== Negative elongation factor E (NELFE) in Homo sapiens [P18615] (entries 1 to 233 of 701) ==

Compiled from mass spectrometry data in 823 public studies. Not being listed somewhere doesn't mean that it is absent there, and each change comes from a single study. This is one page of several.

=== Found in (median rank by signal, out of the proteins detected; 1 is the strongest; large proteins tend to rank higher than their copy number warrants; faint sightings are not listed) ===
* SCC61 cells: rank 180 of 3300 (1 study)
* SQ20B cells: rank 330 of 3200 (1 study)
* JSQ-3 cells: rank 440 of 3300 (1 study)
* K029A cells: rank 770 of 6600 (1 study)
* IGROV1 cells: rank 710 of 5200 (1 study)
* QBI-293 cells: rank 920 of 7000 (1 study)
* tumor pericytes: rank 850 of 5600 (1 study)
* JJN-3 cells: rank 1100 of 8400 (1 study)
* ES-2 cells: rank 830 of 4800 (1 study)
* SK-OV-3 cells: rank 640 of 2800 (4 studies, 310 to 1500)
* iPSC-derived midbrain progenitor cells: rank 1000 of 6700 (1 study)
* LP-1 cells: rank 1200 of 8100 (1 study)
* CaOV3 cells: rank 930 of 5000 (1 study)
* OPM-2 cells: rank 1200 of 8100 (1 study)
* telencephalic organoids: rank 1000 of 5900 (1 study)
* Burkitt lymphoma tumor: rank 920 of 4900 (1 study)
* NCI-H929 cells: rank 1300 of 8500 (1 study)
* NIH:OVCAR-3 cells: rank 990 of 4900 (1 study)
* SNU-C5 cells (Homo sapiens with Escherichia coli): rank 1400 of 9100 (1 study)
* Hs 578T cells: rank 1100 of 5500 (1 study)
* SNU-C5 cells: rank 1300 of 8000 (1 study)
* KURAMOCHI cells: rank 1100 of 5100 (1 study)
* naive pluripotent stem cells: rank 1000 of 4300 (1 study)
* RD cells (Homo sapiens with Enterovirus A71): rank 800 of 2600 (1 study)
* NCI-H660 cells: rank 1500 of 9500 (1 study)
* neural progenitor cells: rank 1400 of 7300 (3 studies, 980 to 3500)
* Ishikawa cells: rank 1300 of 6800 (1 study)
* neurons: rank 1200 of 5800 (1 study)
* chorionic villus: rank 420 of 680 (1 study)
* OVSAHO cells: rank 1200 of 5000 (1 study)
* embryoid bodies: rank 1400 of 7200 (1 study)
* double-positive cells: rank 1300 of 5800 (1 study)
* 1BR3-hTERT cells: rank 1500 of 7400 (1 study)
* Flp-In T-REx 293 cells: rank 1600 of 8300 (1 study)
* NALM-6 cells: rank 1600 of 8100 (1 study)
* RPMI-8226 cells: rank 1400 of 6200 (2 studies, 1000 to 1800)
* MOLT-4 cells: rank 1300 of 5600 (2 studies, 950 to 1700)
* NCI-H1568 cells: rank 1500 of 7200 (1 study)
* Merkel cell carcinoma xenograft tumor (Homo sapiens with Mus musculus): rank 1900 of 11000 (1 study)
* mammary xenograft tumor (Homo sapiens with Mus musculus): rank 1700 of 8100 (1 study)
* melanoma cells: rank 1600 of 7400 (1 study)
* KBM-7 cells: rank 1600 of 7500 (1 study)
* AC16 cells (Homo sapiens with Severe acute respiratory syndrome coronavirus 2): rank 1200 of 4400 (1 study)
* BT-20 cells: rank 1700 of 8100 (1 study)
* giant cell tumor of bone cells: rank 1600 of 7000 (1 study)
* osteosarcoma cells: rank 1600 of 7100 (1 study)
* BeWo b30 cells: rank 1200 of 4000 (1 study)
* MelJuSo cells: rank 1600 of 6700 (1 study)
* SW480 and SW620 cells: rank 1200 of 3700 (1 study)
* SEM cells: rank 1800 of 8100 (1 study)
* hESC-derived organoids: rank 1700 of 7200 (1 study)
* iPSC-derived neuronal cells: rank 1700 of 7600 (1 study)
* colon organoids: rank 1700 of 7500 (1 study)
* spleen: rank 1200 of 3200 (1 study)
* T47D cells: rank 1500 of 5600 (5 studies, 850 to 2500)
* MFM223 and MDA-MB-231 cells: rank 1800 of 6900 (1 study)
* stem cell-derived islets: rank 1400 of 4700 (1 study)
* A375R cells: rank 1600 of 5600 (1 study)
* diffuse intrinsic pontine glioma cells: rank 1100 of 2600 (1 study)
* SW1990 cells: rank 1800 of 7000 (1 study)
* neural stem cells: rank 2000 of 8400 (2 studies, 1800 to 2200)
* OVCAR-8 cells: rank 1700 of 6000 (3 studies, 1500 to 2500)
* lymphoma cell lines: rank 2100 of 9100 (1 study)
* hTERT RPE-1 cells: rank 1900 of 7100 (3 studies, 1600 to 2400)
* MD55A3 cells: rank 1900 of 7700 (1 study)
* GSC456 glioblastoma stem cells: rank 1900 of 7000 (1 study)
* synovial fibroblasts: rank 1000 of 2200 (1 study)
* U2OS cells: rank 1700 of 5900 (16 studies, middle half 1500 to 2100)
* Flp-In 293 cells: rank 2000 of 7700 (1 study)
* T-ALL cells: rank 1900 of 7500 (1 study)
* intermediate monocytes: rank 1400 of 4100 (1 study)
* NB1 cells: rank 2100 of 8300 (2 studies, 1900 to 2200)
* T24 cells: rank 2000 of 7700 (2 studies)
* OVCAR-3 cells: rank 2000 of 7300 (3 studies, 1000 to 4000)
* DAOY cells: rank 1800 of 5900 (2 studies, 1700 to 1800)
* JHOC-5 cells: rank 1900 of 6900 (2 studies, 1000 to 2800)
* SNU-387 cells: rank 1800 of 6300 (2 studies, 1700 to 2000)
* neuroblastoma cells: rank 1400 of 3800 (1 study)
* PeTa cells: rank 1400 of 3700 (1 study)
* keratinocytes: rank 1500 of 4000 (2 studies, 1300 to 1700)
* PSN1 cells: rank 2200 of 8900 (1 study)
* luminal progenitor cells: rank 1800 of 5800 (1 study)
* Patu-T cells: rank 1200 of 2800 (1 study)
* foreskin fibroblasts: rank 2000 of 7200 (1 study)
* Huh7 cells (Homo sapiens with MERS coronavirus): rank 1900 of 6900 (1 study)
* 22Rv1 cells: rank 1700 of 5100 (8 studies, middle half 1300 to 2500)
* OCI-Ly1 cells: rank 2100 of 7900 (1 study)
* HaCaT cells (Homo sapiens with Human alphaherpesvirus 1): rank 1800 of 5800 (1 study)
* KMS-34 cells: rank 1600 of 4700 (1 study)
* Hep3B2.1-7 cells: rank 2000 of 6600 (1 study)
* low-grade serous ovarian cancer cells: rank 1400 of 3400 (1 study)
* EA.hy926 cells: rank 2200 of 7900 (2 studies, 2100 to 2200)
* HLE-B3 cells: rank 1700 of 4600 (1 study)
* SH-SY5Y cells: rank 2100 of 7500 (13 studies, middle half 2000 to 2700)
* mobilized peripheral blood CD34+ cells: rank 2200 of 8300 (1 study)
* leukemic stem/progenitor cells: rank 2200 of 7800 (1 study)
* SK-N-SH cells (Homo sapiens with Severe acute respiratory syndrome coronavirus 2): rank 1700 of 4600 (1 study)
* RKO cells: rank 1900 of 5900 (7 studies, 1500 to 2300)
* C-28/I2 cells: rank 1500 of 3800 (1 study)
* H1688 cells: rank 1200 of 2200 (1 study)
* colon cancer cells: rank 2000 of 6100 (1 study)
* EBC-1 cells: rank 1800 of 5000 (2 studies, 700 to 2800)
* lentoid bodies: rank 2300 of 8700 (1 study)
* colorectal cancer organoids: rank 2000 of 6200 (3 studies, 1900 to 2700)
* 293T cells (Homo sapiens with Severe acute respiratory syndrome coronavirus 2): rank 2200 of 7600 (1 study)
* cultured breast cell line: rank 2100 of 6900 (1 study)
* transplanted colon organoids: rank 1700 of 4700 (1 study)
* MAST109 cells: rank 2400 of 8700 (1 study)
* SNU-423 cells: rank 2100 of 6600 (1 study)
* 293T cells: rank 2200 of 7600 (1 study)
* Calu-3 cells (Homo sapiens with Severe acute respiratory syndrome coronavirus 2): rank 2200 of 7400 (3 studies, 1800 to 2500)
* retinal pigment epithelium: rank 2200 of 7100 (1 study)
* LS180 cells: rank 2700 of 11000 (1 study)
* Huh7 cells (Homo sapiens with Severe acute respiratory syndrome coronavirus 2): rank 2000 of 5900 (2 studies, 1700 to 2300)
* CD4+CCR6+ T cells: rank 1800 of 5000 (1 study)
* A2780 cells: rank 2000 of 6100 (4 studies, 560 to 3800)
* MEL202 R625G-DEG cells: rank 2300 of 7900 (1 study)
* ventricular zone: rank 1300 of 2600 (1 study)
* HEK293 cells: rank 2100 of 6600 (39 studies, middle half 1800 to 2900)
* fibroblasts (Homo sapiens with Human betaherpesvirus 5): rank 2100 of 6900 (1 study)
* HT-29 cells: rank 2200 of 7500 (5 studies, 1900 to 2700)
* tumor: rank 2100 of 6200 (1 study)
* SCC13 cells: rank 1700 of 4400 (1 study)
* monocytes: rank 1600 of 3900 (1 study)
* A549 cells (Homo sapiens with Simian adenovirus Y25 with Severe acute respiratory syndrome coronavirus 2): rank 2100 of 6400 (1 study)
* A549 cells (Homo sapiens with Severe acute respiratory syndrome coronavirus 2): rank 2000 of 6000 (2 studies, 1800 to 2300)
* HK-2 cells (Homo sapiens with Severe acute respiratory syndrome coronavirus 2): rank 1700 of 4300 (1 study)
* medulloblastoma: rank 2300 of 7700 (2 studies, 1600 to 3000)
* H9 embryonic stem cells: rank 1800 of 4600 (1 study)
* urothelial cells: rank 2300 of 7500 (1 study)
* Jurkat cells: rank 2100 of 6300 (16 studies, middle half 1800 to 2400)
* SK-N-BE(2)-C cells: rank 1800 of 4700 (1 study)
* HEK293 Flp-In cells: rank 2500 of 8400 (1 study)
* urothelial cells (Homo sapiens with BK polyomavirus): rank 2300 of 7500 (1 study)
* ALL-SIL cells: rank 1500 of 3300 (1 study)
* EGI-1 cells: rank 2100 of 5800 (1 study)
* NCI-H23 cells: rank 2100 of 6100 (2 studies, 1900 to 2300)
* WaGa cells (Homo sapiens with Merkel cell polyomavirus): rank 1800 of 4200 (1 study)
* KCNR cells: rank 2500 of 8700 (1 study)
* LNCaP AI cells: rank 2200 of 6700 (1 study)
* THP-1 macrophages (Homo sapiens with Vaccinia virus): rank 2300 of 7200 (1 study)
* NCI-H292 cells: rank 2100 of 6000 (1 study)
* SKOV3-IP1 cells: rank 2200 of 6300 (1 study)
* Calu-3 cells: rank 2400 of 7400 (2 studies, 2200 to 2500)
* MM.1S cells: rank 2000 of 5600 (8 studies, middle half 1800 to 2300)
* HPAC cells: rank 2100 of 6100 (1 study)
* HaCaT cells: rank 2300 of 7100 (4 studies, 1700 to 2600)
* breast: rank 2100 of 5900 (1 study)
* MNT-1 cells: rank 2100 of 5800 (2 studies, 2000 to 2200)
* AC16 cells: rank 2200 of 6500 (2 studies, 1700 to 2700)
* HMC3 cells: rank 2500 of 8100 (2 studies, 2200 to 2800)
* iPSC-derived cardiomyocytes: rank 2200 of 6100 (4 studies, 1900 to 3300)
* gastric cancer cell lines: rank 2400 of 7500 (1 study)
* TIG-3 cells: rank 2300 of 6700 (1 study)
* AsPC-1 cells: rank 2000 of 5300 (2 studies, 2000 to 2100)
* mammary epithelial and breast cancer cell lines: rank 1800 of 4300 (1 study)
* KM12 cells: rank 2100 of 5500 (2 studies, 1500 to 2700)
* MDA-MB-231 cells: rank 2000 of 5000 (28 studies, middle half 1700 to 2500)
* HL-60 cells: rank 1900 of 4800 (4 studies, 1000 to 3800)
* AML cells: rank 2100 of 5800 (4 studies, 1700 to 3000)
* induced pluripotent stem cells: rank 2400 of 7500 (16 studies, middle half 2200 to 3500)
* LX-2 cells: rank 2400 of 7300 (2 studies, 2000 to 2800)
* MDA-MB-435 cells: rank 1300 of 2000 (1 study)
* AMO-1 cells: rank 2000 of 5300 (1 study)
* umbilical vein endothelial cells: rank 2200 of 5900 (3 studies, 2100 to 3400)
* HEK293T cells: rank 2100 of 5600 (38 studies, middle half 1500 to 2600)
* SUIT-2.028 cells: rank 1200 of 1700 (1 study)
* MO3.13 cells: rank 1200 of 1700 (1 study)
* A1847 cells: rank 1900 of 4400 (1 study)
* Ewing sarcoma xenograft tumors (Homo sapiens with Mus musculus): rank 2100 of 5600 (1 study)
* THP-1 cells: rank 2000 of 5100 (15 studies, middle half 1600 to 2400)
* 1321N1 cells: rank 3000 of 11000 (1 study)
* SK-MEL-28 cells: rank 3000 of 11000 (1 study)
* ovarian tumor: rank 2600 of 8100 (2 studies)
* testis: rank 2200 of 5700 (1 study)
* LS174T cells: rank 2000 of 4700 (2 studies, 1900 to 2100)
* T-REx-293 cells: rank 2400 of 7100 (2 studies, 2000 to 2800)
* frontal lobe: rank 1600 of 2900 (1 study)
* A375 cells: rank 2300 of 6100 (11 studies, middle half 1800 to 3100)
* Caco-2 cells: rank 2100 of 5200 (5 studies, 180 to 2900)
* T cells: rank 2000 of 4800 (4 studies, 1400 to 3100)
* Huh7 cells: rank 2500 of 7300 (10 studies, middle half 1900 to 2800)
* HPB-ALL cells: rank 1700 of 3200 (1 study)
* OECM-1 cells: rank 2400 of 6700 (1 study)
* bone marrow mesenchymal stem cells: rank 2400 of 7100 (1 study)
* iPSC-derived astrocytes: rank 2400 of 6900 (2 studies, 2100 to 2800)
* SW480 cells: rank 2500 of 7400 (6 studies, 2100 to 3800)
* Kasumi-1 cells: rank 2000 of 4500 (3 studies, 1900 to 2900)
* ARPE-19 cells: rank 2700 of 8300 (1 study)
* VL-17A cells: rank 2300 of 6100 (1 study)
* iPSC-derived macrophages: rank 2500 of 7200 (2 studies, 2300 to 2700)
* Mast97 cells: rank 2700 of 8700 (1 study)
* H1299 cells: rank 2500 of 7300 (3 studies, 2200 to 3700)
* epidermis: rank 1500 of 2400 (2 studies, 1100 to 1800)
* renal proximal tubular epithelial cells: rank 2600 of 7500 (1 study)
* MOLM-13 cells: rank 2300 of 5800 (3 studies, 1600 to 3600)
* embryonic stem cells: rank 2500 of 7200 (5 studies, 1400 to 3500)
* MCF-7 cells: rank 2100 of 5200 (26 studies, middle half 1700 to 2400)
* pancreas: rank 1900 of 4100 (2 studies, 1100 to 2700)
* LM2 cells: rank 2600 of 7400 (1 study)
* iPS cells: rank 2500 of 7100 (2 studies, 2500 to 2600)
* cancer cell lines: rank 2500 of 6900 (2 studies, 2300 to 2700)
* cholangiocytes: rank 2600 of 7500 (1 study)
* RD cells: rank 2600 of 7700 (2 studies, 2300 to 3000)
* SK-BR-3 cells: rank 2300 of 5700 (2 studies, 1400 to 3200)
* SK-N-BE(2) cells (Homo sapiens with Human alphaherpesvirus 3): rank 2300 of 5600 (1 study)
* HCT116 cells: rank 2300 of 5600 (30 studies, middle half 2100 to 2700)
* KM12L4a cells: rank 2300 of 5600 (1 study)
* HSC-6 cells: rank 1700 of 3200 (1 study)
* trophoblast stem cells: rank 2200 of 5200 (2 studies, 1500 to 2900)
* renal proximal tubular epithelial cells (Homo sapiens with BK polyomavirus): rank 2600 of 7500 (1 study)
* DKFZ-BT40 cells: rank 2300 of 5600 (1 study)
* Ramos cells: rank 2500 of 6600 (3 studies, 1700 to 2900)
* COR-L24 cells: rank 2800 of 8500 (1 study)
* colorectal tumor: rank 2700 of 8000 (2 studies, 2400 to 3100)
* SK-MEL-239 cells: rank 2100 of 4700 (1 study)
* MCF7 and T47D cells: rank 2600 of 7400 (1 study)
* prostate cancer cells: rank 2800 of 8400 (2 studies, 2400 to 3100)
* trophectoderm-like cells: rank 2800 of 8600 (1 study)
* Caco-2 cells (Homo sapiens with Severe acute respiratory syndrome coronavirus 2): rank 2200 of 5100 (4 studies, 1700 to 2700)
* Panc 10.05 cells: rank 2300 of 5500 (1 study)
* K562 cells: rank 2400 of 6200 (19 studies, middle half 1900 to 2900)
* HFFF-TERT fibroblasts (Homo sapiens with Human betaherpesvirus 5): rank 2600 of 7000 (2 studies, 2100 to 3100)
* MKL-1 cells (Homo sapiens with Merkel cell polyomavirus): rank 1900 of 3900 (1 study)
* HUVEC: rank 2700 of 7500 (4 studies, 1900 to 3000)
* cerebral organoids: rank 2600 of 6800 (5 studies, 1400 to 4000)
* Huh7 cells (Homo sapiens with SARS coronavirus): rank 2500 of 6500 (1 study)
* prostate cancer organoids: rank 2600 of 7100 (1 study)
* fibroblasts (Homo sapiens with Murine respirovirus): rank 2700 of 7300 (1 study)
* ERα-CALUX cells: rank 2200 of 4700 (1 study)
* HUVEC-CS cells: rank 2400 of 5900 (1 study)
* GAMG cells: rank 2600 of 7000 (2 studies)
* iPSC-derived neural cells: rank 2900 of 8300 (1 study)